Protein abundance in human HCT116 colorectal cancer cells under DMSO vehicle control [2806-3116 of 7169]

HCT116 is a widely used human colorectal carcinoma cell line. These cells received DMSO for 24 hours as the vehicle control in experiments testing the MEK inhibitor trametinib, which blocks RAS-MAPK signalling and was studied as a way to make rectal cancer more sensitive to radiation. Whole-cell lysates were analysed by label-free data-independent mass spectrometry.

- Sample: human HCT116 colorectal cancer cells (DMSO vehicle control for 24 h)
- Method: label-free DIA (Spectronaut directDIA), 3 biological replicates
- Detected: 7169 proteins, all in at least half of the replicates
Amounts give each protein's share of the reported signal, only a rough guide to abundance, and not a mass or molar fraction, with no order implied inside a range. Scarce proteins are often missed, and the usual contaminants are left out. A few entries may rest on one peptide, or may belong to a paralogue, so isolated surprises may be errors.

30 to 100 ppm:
gene	protein
ACAD11	Acyl-CoA dehydrogenase family member 11
ACADS	Short-chain specific acyl-CoA dehydrogenase, mitochondrial
ACTR10	Actin-related protein 10
ADAM15	Disintegrin and metalloproteinase domain-containing protein 15
ADI1	Acireductone dioxygenase
ADRM1	Proteasomal ubiquitin receptor ADRM1
AFDN	Afadin
AHCYL1	S-adenosylhomocysteine hydrolase-like protein 1
ALCAM	CD166 antigen
ALDH16A1	Aldehyde dehydrogenase family 16 member A1
ALDH4A1	Delta-1-pyrroline-5-carboxylate dehydrogenase, mitochondrial
ALG1	Chitobiosyldiphosphodolichol beta-mannosyltransferase
ANKFY1	Rabankyrin-5
AP1S1	AP-1 complex subunit sigma-1A
ARF6	ADP-ribosylation factor 6
ARFIP2	Arfaptin-2
ARHGAP21	Rho GTPase-activating protein 21
ARIH1	E3 ubiquitin-protein ligase ARIH1
ATR	Serine/threonine-protein kinase ATR
AVL9	Late secretory pathway protein AVL9 homolog
BAIAP2L1	BAR/IMD domain-containing adapter protein 2-like 1
BAZ2A	Bromodomain adjacent to zinc finger domain protein 2A
BCL9	B-cell CLL/lymphoma 9 protein
BPTF	Nucleosome-remodeling factor subunit BPTF
BRAT1	Integrator complex assembly factor BRAT1
BRK1	Protein BRICK1
BROX	BRO1 domain-containing protein BROX
BRPF1	Peregrin
CALB2	Calretinin
CAMK2G	Calcium/calmodulin-dependent protein kinase type II subunit gamma
CASP3	Caspase-3
CCDC134	Coiled-coil domain-containing protein 134
CCDC51	Mitochondrial potassium channel
CDC34	Ubiquitin-conjugating enzyme E2 R1
CDC37L1	Hsp90 co-chaperone Cdc37-like 1
CDIPT	CDP-diacylglycerol--inositol 3-phosphatidyltransferase
CDV3	Protein CDV3 homolog
CEP43	Centrosomal protein 43
CETN3	Centrin-3
CHAF1B	Chromatin assembly factor 1 subunit B
CHCHD2P9/CHCHD2	Putative coiled-coil-helix-coiled-coil-helix domain-containing protein CHCHD2P9, mitochondrial
CHD2	Chromodomain-helicase-DNA-binding protein 2
CHMP3	Charged multivesicular body protein 3
CHMP5	Charged multivesicular body protein 5
CHMP7	Charged multivesicular body protein 7
CHTF18	Chromosome transmission fidelity protein 18 homolog
CLYBL	Citramalyl-CoA lyase, mitochondrial
CNIH4	Protein cornichon homolog 4
CNOT11	CCR4-NOT transcription complex subunit 11
CNOT2	CCR4-NOT transcription complex subunit 2
COA7	Cytochrome c oxidase assembly factor 7
COG6	Conserved oligomeric Golgi complex subunit 6
COPS7B	COP9 signalosome complex subunit 7b
COX11	Cytochrome c oxidase assembly protein COX11, mitochondrial
COX15	Heme A synthase COX15
COX17	Cytochrome c oxidase copper chaperone
COX7A2L	Cytochrome c oxidase subunit 7A2-like, mitochondrial
COX8A	Cytochrome c oxidase subunit 8A, mitochondrial
CRBN	Protein cereblon
CRLF3	Cytokine receptor-like factor 3
CTDP1	RNA polymerase II subunit A C-terminal domain phosphatase
CUL4A	Cullin-4A
CWC22	Pre-mRNA-splicing factor CWC22 homolog
DCTN1	Dynactin subunit 1
DCUN1D5	DCN1-like protein 5
DDX28	Probable ATP-dependent RNA helicase DDX28
DERA	Deoxyribose-phosphate aldolase
DGLUCY	D-glutamate cyclase, mitochondrial
DHODH	Dihydroorotate dehydrogenase (quinone), mitochondrial
DHX29	ATP-dependent RNA helicase DHX29
DIP2B	Disco-interacting protein 2 homolog B
DIS3L2	DIS3-like exonuclease 2
DNAH11	Dynein axonemal heavy chain 11
DNAJC13	DnaJ homolog subfamily C member 13
DPP9	Dipeptidyl peptidase 9
DUSP3	Dual specificity protein phosphatase 3
DYNLRB1	Dynein light chain roadblock-type 1
EED	Polycomb protein EED
EEF1DP3	Putative elongation factor 1-delta-like protein
EHHADH	Peroxisomal bifunctional enzyme
EPB41L1	Band 4.1-like protein 1
EPHX2	Bifunctional epoxide hydrolase 2
ERMP1	Endoplasmic reticulum metallopeptidase 1
EXOC1	Exocyst complex component 1
EXOC7	Exocyst complex component 7
EXOSC5	Exosome complex component RRP46
FAM114A1	Protein NOXP20
FAM136A	Protein FAM136A
FAM50A	Protein FAM50A
FAR1	Fatty acyl-CoA reductase 1
FDFT1	Squalene synthase
FERMT2	Fermitin family homolog 2
FHL2	Four and a half LIM domains protein 2
FKBP10	Peptidyl-prolyl cis-trans isomerase FKBP10
FN3KRP	Ketosamine-3-kinase
FNBP1	Formin-binding protein 1
FNDC3A	Fibronectin type-III domain-containing protein 3A
FOXP4	Forkhead box protein P4
FRYL	Protein furry homolog-like
FTL	Ferritin light chain
FTO	Alpha-ketoglutarate-dependent dioxygenase FTO
FUCA2	Plasma alpha-L-fucosidase
GATAD2A	Transcriptional repressor p66-alpha
GATAD2B	Transcriptional repressor p66-beta
GATB	Glutamyl-tRNA(Gln) amidotransferase subunit B, mitochondrial
GLMN	Glomulin
GLYR1	Cytokine-like nuclear factor N-PAC
GNB2	Guanine nucleotide-binding protein G(I)/G(S)/G(T) subunit beta-2
GPN1	GPN-loop GTPase 1
GSK3A	Glycogen synthase kinase-3 alpha
GSTZ1	Glutathione transferase zeta 1 (Maleylacetoacetate isomerase), isoform CRA_c
GTF2A1	Transcription initiation factor IIA subunit 1
GTF3C5	General transcription factor 3C polypeptide 5
GYS1	Glycogen [starch] synthase, muscle
HAUS5	HAUS augmin-like complex subunit 5
HCCS	Holocytochrome c-type synthase
HDAC1	Histone deacetylase 1
HERC2	E3 ubiquitin-protein ligase HERC2
HNRNPH2	Heterogeneous nuclear ribonucleoprotein H2
HSD17B8	(3R)-3-hydroxyacyl-CoA dehydrogenase
HTRA2	Serine protease HTRA2, mitochondrial
IFITM3	Interferon-induced transmembrane protein 3
IFT25	Intraflagellar transport protein 25 homolog
ILK	Scaffold protein ILK
INF2	Inverted formin-2
INTS11	Integrator complex subunit 11
INTS5	Integrator complex subunit 5
IPO11	Importin-11
ITGAV	Integrin alpha-V
JMJD6	Bifunctional arginine demethylase and lysyl-hydroxylase JMJD6
KBTBD7	Kelch repeat and BTB domain-containing protein 7
KIF13A	Kinesin-like protein KIF13A
KLC2	Kinesin light chain 2
KLC3	Kinesin light chain 3
LAGE3	EKC/KEOPS complex subunit LAGE3
LANCL2	LanC-like protein 2
LARP7	La-related protein 7
LCMT1	Leucine carboxyl methyltransferase 1
LRCH4	Leucine-rich repeat and calponin homology domain-containing protein 4
LRRC57	Leucine-rich repeat-containing protein 57
LZIC	Protein LZIC
MAEA	E3 ubiquitin-protein transferase MAEA
MAPK13	Mitogen-activated protein kinase 13
MAPK9	Mitogen-activated protein kinase 9
MDC1	Mediator of DNA damage checkpoint protein 1
MED25	Mediator of RNA polymerase II transcription subunit 25
MEMO1	Protein MEMO1
METTL14	N(6)-adenosine-methyltransferase non-catalytic subunit METTL14
METTL16	RNA N(6)-adenosine-methyltransferase METTL16
MGAM2	Probable maltase-glucoamylase 2
MGME1	Mitochondrial genome maintenance exonuclease 1
MINPP1	Multiple inositol polyphosphate phosphatase 1
MIPEP	Mitochondrial intermediate peptidase
MKKS	Alternative protein MKKS
MMTAG2	Multiple myeloma tumor-associated protein 2
MPP2	MAGUK p55 subfamily member 2
MPST	3-mercaptopyruvate sulfurtransferase
MRM3	rRNA methyltransferase 3, mitochondrial
MROH2B	Maestro heat-like repeat-containing protein family member 2B
MRPL11	Large ribosomal subunit protein uL11m
MRPL20	Large ribosomal subunit protein bL20m
MRPL58	Large ribosomal subunit protein mL62
MRPS7	Small ribosomal subunit protein uS7m
MTARC1	Mitochondrial amidoxime-reducing component 1
MTFP1	Mitochondrial fission process protein 1
MYCBP	c-Myc-binding protein
MYCBP2	E3 ubiquitin-protein ligase MYCBP2
NAA10	N-alpha-acetyltransferase 10
NBR1	Next to BRCA1 gene 1 protein
NCDN	Neurochondrin
NDC1	Nucleoporin NDC1
NDUFB2	NADH dehydrogenase [ubiquinone] 1 beta subcomplex subunit 2, mitochondrial
NDUFB6	NADH dehydrogenase [ubiquinone] 1 beta subcomplex subunit 6
NDUFC2	NADH dehydrogenase [ubiquinone] 1 subunit C2
NDUFV3	NADH dehydrogenase [ubiquinone] flavoprotein 3, mitochondrial
NOM1	Nucleolar MIF4G domain-containing protein 1
NOP9	Nucleolar protein 9
NOPCHAP1	NOP protein chaperone 1
NUCB1	Nucleobindin-1
NUCKS1	Nuclear ubiquitous casein and cyclin-dependent kinase substrate 1
NUDT1	Oxidized purine nucleoside triphosphate hydrolase
NUF2	Kinetochore protein Nuf2
NUP35	Nucleoporin NUP35
OGFOD3	2-oxoglutarate and iron-dependent oxygenase domain-containing protein 3
OR6C1	Olfactory receptor 6C1
ORC3	Origin recognition complex subunit 3
ORC5	Origin recognition complex subunit 5
P4HA1	Prolyl 4-hydroxylase subunit alpha-1
P4HA2	Prolyl 4-hydroxylase subunit alpha-2
PAAF1	Proteasomal ATPase-associated factor 1
PACSIN3	Protein kinase C and casein kinase substrate in neurons protein 3
PALD1	Paladin
PARP2	Poly [ADP-ribose] polymerase 2
PARVA	Alpha-parvin
PDCD5	Programmed cell death protein 5
PIGK	GPI-anchor transamidase
PIK3C2A	Phosphatidylinositol 4-phosphate 3-kinase C2 domain-containing subunit alpha
PIK3R2	Phosphatidylinositol 3-kinase regulatory subunit beta
PIP4K2A	Phosphatidylinositol 5-phosphate 4-kinase type-2 alpha
PIP4K2C	Phosphatidylinositol 5-phosphate 4-kinase type-2 gamma
PITHD1	PITH domain-containing protein 1
PLPBP	Pyridoxal phosphate homeostasis protein
PLXNA1	Plexin-A1
PNPLA6	Patatin-like phospholipase domain-containing protein 6
POLDIP3	Polymerase delta-interacting protein 3
POLR2I	DNA-directed RNA polymerase II subunit RPB9
POLR2L	DNA-directed RNA polymerases I, II, and III subunit RPABC5
POLR3C	DNA-directed RNA polymerase III subunit RPC3
POLR3F	DNA-directed RNA polymerase III subunit RPC6
PPM1H	Protein phosphatase 1H
PPP4R2	Serine/threonine-protein phosphatase 4 regulatory subunit 2
PPP4R3A	Serine/threonine-protein phosphatase 4 regulatory subunit 3A
PPP5C	Serine/threonine-protein phosphatase 5
PRIM1	DNA primase small subunit
PTGR1	Prostaglandin reductase 1
PXN	Paxillin
PYCR3	Pyrroline-5-carboxylate reductase 3
QSOX2	Sulfhydryl oxidase 2
RAB23	Ras-related protein Rab-23
RAB3GAP2	Rab3 GTPase-activating protein non-catalytic subunit
RAB8B	Ras-related protein Rab-8B
RANBP9	Ran-binding protein 9
RAP2C	Ras-related protein Rap-2c
RAPGEF6	Rap guanine nucleotide exchange factor 6
RB1	Retinoblastoma-associated protein
RBM22	Pre-mRNA-splicing factor RBM22
RBPJ	Recombining binding protein suppressor of hairless
RETSAT	All-trans-retinol 13,14-reductase
RFC1	Replication factor C subunit 1
RGPD1/RGPD2	RANBP2-like and GRIP domain-containing protein 1
RHOT2	Mitochondrial Rho GTPase 2
RNASEH2C	Ribonuclease H2 subunit C
RNF31	E3 ubiquitin-protein ligase RNF31
ROCK2	Rho-associated protein kinase 2
RPF1	Ribosome production factor 1
RPTOR	Regulatory-associated protein of mTOR
RSRC2	Arginine/serine-rich coiled-coil protein 2
RTN3	Reticulon-3
SAMD11	Sterile alpha motif domain-containing protein 11
SAMSN1	SAM domain-containing protein SAMSN-1
SCAF8	SR-related and CTD-associated factor 8
SCO2	Protein SCO2 homolog, mitochondrial
SEC61G	Protein transport protein Sec61 subunit gamma
SEPTIN8	Septin-8
SF3A2	Splicing factor 3A subunit 2
SFXN2	Sideroflexin-2
SH3KBP1	SH3 domain-containing kinase-binding protein 1
SIPA1	Signal-induced proliferation-associated protein 1
SLC12A7	Solute carrier family 12 member 7
SLC16A1	Monocarboxylate transporter 1
SLC19A1	Reduced folate transporter
SLC30A7	Zinc transporter 7
SMPD4	Sphingomyelin phosphodiesterase 4
SNF8	Vacuolar-sorting protein SNF8
SNUPN	Snurportin-1
SNX17	Sorting nexin-17
SORBS3	Vinexin
SPRY4	Protein sprouty homolog 4
SPRYD4	SPRY domain-containing protein 4
SPTY2D1	Protein SPT2 homolog
SQSTM1	Sequestosome-1
SRPK2	SRSF protein kinase 2
STOM	Stomatin
STUB1	E3 ubiquitin-protein ligase CHIP
STX4	Syntaxin-4
SUCLG1	Succinate--CoA ligase [ADP/GDP-forming] subunit alpha, mitochondrial
SUGP1	SURP and G-patch domain-containing protein 1
TAP1	Antigen peptide transporter 1
TBC1D9B	TBC1 domain family member 9B
TBL1XR1	F-box-like/WD repeat-containing protein TBL1XR1
TBL2	Transducin beta-like protein 2
TBPL1	TATA box-binding protein-like 1
TDP2	Tyrosyl-DNA phosphodiesterase 2
TEX10	Testis-expressed protein 10
TFAM	Transcription factor A, mitochondrial
TFIP11	Tuftelin-interacting protein 11
THNSL1	Threonine synthase-like 1
TICAM2	TIR domain-containing adapter molecule 2
TMED2	Transmembrane emp24 domain-containing protein 2
TMEM205	Transmembrane protein 205
TMEM214	Transmembrane protein 214
TP53I3	Quinone oxidoreductase PIG3
TPMT	Thiopurine S-methyltransferase
TRAPPC2L	Trafficking protein particle complex subunit 2-like protein
TRIM33	E3 ubiquitin-protein ligase TRIM33
TRMT5	tRNA (guanine(37)-N(1))-methyltransferase
TRNT1	CCA tRNA nucleotidyltransferase 1, mitochondrial
TSR3	18S rRNA aminocarboxypropyltransferase
TUBB4A	Tubulin beta-4A chain
UBE2A	Ubiquitin-conjugating enzyme E2 A
UBE2C	Ubiquitin-conjugating enzyme E2 C
UBE2D1/UBE2D4	Ubiquitin-conjugating enzyme E2 D1
UBE3C	Ubiquitin-protein ligase E3C
UBE4A	Ubiquitin conjugation factor E4 A
UBL5	Ubiquitin-like protein 5
UFSP2	Ufm1-specific protease 2
UPF3B	Regulator of nonsense transcripts 3B
URB1	Nucleolar pre-ribosomal-associated protein 1
VMP1	Vacuole membrane protein 1
VPS45	Vacuolar protein sorting-associated protein 45
WDHD1	WD repeat and HMG-box DNA-binding protein 1
WDR11	WD repeat-containing protein 11
WDR4	tRNA (guanine-N(7)-)-methyltransferase non-catalytic subunit WDR4
WDR70	WD repeat-containing protein 70
WDR74	WD repeat-containing protein 74
WFS1	Wolframin
WRAP53	Telomerase Cajal body protein 1
XRCC4	DNA repair protein XRCC4
ZFPL1	Zinc finger protein-like 1
ZNF622	Cytoplasmic 60S subunit biogenesis factor ZNF622
ZNF638	Zinc finger protein 638